# ndufab1 Acyl carrier protein, Xenopus tropicalis [Q6AZL3]

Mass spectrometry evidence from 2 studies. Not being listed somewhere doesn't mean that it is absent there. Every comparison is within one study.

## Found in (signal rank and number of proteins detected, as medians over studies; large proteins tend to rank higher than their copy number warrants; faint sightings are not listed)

- embryo; no. 830 of 1900 (1 study)
- toe tip; no. 990 of 2300 (1 study)
- back skin; no. 1200 of 2100 (1 study)